**Oryza sativa Os05g0558900, phenylalanine--tRNA ligase [Q6AT40]**

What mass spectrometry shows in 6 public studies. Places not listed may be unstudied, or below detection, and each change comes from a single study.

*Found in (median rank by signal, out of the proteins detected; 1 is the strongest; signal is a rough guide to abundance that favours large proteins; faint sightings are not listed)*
seed | #580 of 6000 (1 study)
shoot (Oryza sativa with Rhizoctonia solani) | #1000 of 4300 (1 study)
shoot | #1000 of 4300 (1 study)
leaf | #1600 of 7700 (4 studies, 830 to 2800)
seedling | #1300 of 4200 (1 study)

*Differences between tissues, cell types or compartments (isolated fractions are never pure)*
seed vs leaf, in Oryza sativa: 1.9× higher (n=3)